# Polar metabolites in human pancreatic cancer cell lines (HILIC positive-mode LC-MS)

Human pancreatic cancer cell lines were grown untreated in standard media with fetal bovine serum. Water-soluble metabolites were extracted in cold 80% methanol after a saline wash. They were measured by targeted hydrophilic-interaction LC with positive-mode triple-quadrupole mass spectrometry. Each sample is a different cell line.

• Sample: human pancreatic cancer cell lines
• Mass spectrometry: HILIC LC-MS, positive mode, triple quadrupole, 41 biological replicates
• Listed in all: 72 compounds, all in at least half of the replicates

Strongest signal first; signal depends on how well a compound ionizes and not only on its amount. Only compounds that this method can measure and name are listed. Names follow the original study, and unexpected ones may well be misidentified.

rank	name
1	Proline
2	Isoleucine
3	Leucine
4	Betaine
5	Glutamine
6	CAR 2:0
7	Choline
8	Phenylalanine
9	Arginine
10	Creatine
11	Glutamic acid
12	Histidine
13	Thiamine
14	Carnitine
15	Glycerophosphocholine
16	Putrescine
17	1-Methylnicotinamide
18	Valine
19	Gamma-butyrobetaine
20	Lysine
21	CAR 3:0
22	Pyroglutamic acid
23	Creatinine
24	Ornithine
25	Taurine
26	Alanine
27	Hydroxyproline
28	Butyrylcarnitine or Isobutyrylcarnitine
29	Asparagine
30	Tryptophan
31	Aspartic acid
32	Threonine
33	Methionine
34	Valerylcarnitine or Isovalerylcarnitine or 2-Methylbutyroylcarnitine
35	Nicotinamide
36	Symmetric dimethylarginine or Asymmetric dimethylarginine
37	Serine
38	Tyrosine
39	Allantoin
40	GABA
41	Dimethylglycine
42	Adenosine
43	Carnosine
44	beta-Alanine
45	N-Carbamoyl-beta-alanine
46	Methionine sulfoxide
47	Citrulline
48	CAR 3:0;DC
49	NMMA
50	Kynurenic acid
51	Xanthosine
52	CAR 6:0
53	2'-Deoxycytidine
54	Glycine
55	Thymidine
56	2'-Deoxyadenosine
57	CAR 16:0
58	Anthranilic acid
59	Sarcosine
60	S-Adenosylhomocysteine
61	Homocysteine
62	CAR 18:1
63	Hexose
64	Serotonin
65	CAR 18:0
66	Acetylglycine
67	CAR 14:0
68	Heptanoylcarnitine
69	Anserine
70	5-Hydroxyindoleacetic acid
71	CAR 12:0
72	CAR 20:4

Proline gives the strongest signal, followed by isoleucine, leucine, betaine and glutamine. Choline-related species, including choline and glycerophosphocholine, and carnitine derivatives are well represented. Medium and serum also supply several of these compounds.